Human plasma lipids 4 hours after a borage oil (gamma-linolenic acid) meal compared with a control fat meal

In a blinded crossover study, healthy adults ate a test meal made either with borage oil, a rich source of the omega-6 fatty acid gamma-linolenic acid (GLA, 18:3n-6), or with a control fat blend of corn, safflower, sunflower and olive oils. Plasma taken 4 hours after each meal was compared. Lipids were profiled by reversed-phase LC-MS on a QTOF instrument in positive mode, with amounts estimated from internal standards.

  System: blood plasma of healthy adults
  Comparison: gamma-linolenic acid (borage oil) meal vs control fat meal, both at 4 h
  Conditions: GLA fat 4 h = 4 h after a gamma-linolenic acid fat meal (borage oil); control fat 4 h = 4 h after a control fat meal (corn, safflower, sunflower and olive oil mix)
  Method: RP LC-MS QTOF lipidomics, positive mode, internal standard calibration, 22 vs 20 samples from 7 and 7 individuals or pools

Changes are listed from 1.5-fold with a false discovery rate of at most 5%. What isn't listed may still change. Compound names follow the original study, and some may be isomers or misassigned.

Of 257 compounds compared, 16 were higher and none lower in “GLA fat 4 h” than in “control fat 4 h”.

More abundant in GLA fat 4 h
TG 54:8: 44-fold, 22/22 agree; TG 48:6: 17-fold, 22/22 agree; TG 60:6: 11-fold, 22/22 agree; TG 48:5: 7.2-fold, 22/22 agree; DG 36:5: 7.2-fold, 22/22 agree; TG 60:5: 6.8-fold, 22/22 agree; TG 58:4: 6.7-fold, 22/22 agree; TG 60:4: 6.6-fold, 22/22 agree; TG 52:6: 5.8-fold, 22/22 agree; TG 50:5: 5.3-fold, 22/22 agree; TG 52:5: 5.3-fold, 22/22 agree; TG 54:7: 5-fold, 22/22 agree; TG 56:9: 4.3-fold, 22/22 agree; TG 58:5: 4.3-fold, 22/22 agree; LPC 18:3: 3.8-fold, 22/22 agree.

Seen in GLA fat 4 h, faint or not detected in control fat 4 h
TG 54:9: 22/22 replicates.

Highly unsaturated triglycerides such as TG 54:8, TG 48:6 and TG 60:6 are higher after the borage oil meal, together with DG 36:5 and LPC 18:3. This fits dietary 18:3 fatty acids still circulating in triglyceride-rich lipoproteins 4 hours after the meal. Lipids are reported as sum compositions, so the position and isomer of the 18:3 chain are not resolved. The 22 and 20 samples are repeat test days from 7 individuals.